## pat-4 (Integrin-linked protein kinase homolog pat-4) in Caenorhabditis elegans

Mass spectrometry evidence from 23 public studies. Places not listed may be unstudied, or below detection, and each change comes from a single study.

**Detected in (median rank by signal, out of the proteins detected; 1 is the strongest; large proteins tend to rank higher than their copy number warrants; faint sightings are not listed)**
young adult: no. 890 of 5200 (2 studies, 740 to 1000)
whole animal: no. 890 of 4700 (4 studies, 380 to 1300)
L4 larva: no. 1000 of 6000 (1 study)
whole body: no. 1300 of 5200 (6 studies, 740 to 1500)
whole organism: no. 1200 of 3800 (7 studies, 490 to 2200)
adult worm: no. 1200 of 2100 (1 study)
gravid adult: no. 1600 of 3400 (1 study)
larva: no. 1800 of 3300 (1 study)
dauer larva: no. 1900 of 3100 (1 study)

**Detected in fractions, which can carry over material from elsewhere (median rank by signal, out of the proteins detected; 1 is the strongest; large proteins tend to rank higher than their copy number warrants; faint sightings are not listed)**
L4 larva, mitochondria: no. 660 of 5900 (1 study)
whole animal, insoluble fraction: no. 620 of 3900 (1 study)
whole-animal lysate, insoluble fraction: no. 660 of 2700 (1 study)

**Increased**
single whole aged Caenorhabditis elegans worms | mobility class C vs mobility class A | 1.6x (n=10)
whole adult Caenorhabditis elegans worms fed E. coli HT115 | adult day 12 vs adult day 2, both control RNAi | 1.8x (n=5)

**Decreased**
soluble fraction of lysate from non-synchronized hsp-17 deletion Caenorhabditis elegans heated at 37 °C | added Sip1 vs no added chaperone | 1.6x (n=4)
whole adult C. elegans worms | day 5 vs day 1 of adulthood, wild type | 2x (n=4)

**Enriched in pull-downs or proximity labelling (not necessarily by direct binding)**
immunoprecipitates from wild-type Caenorhabditis elegans at day 5 of adulthood | anti-Lys48-linked polyubiquitin IP vs anti-FLAG control IP | quantified only in K48 polyUb IP (n=3)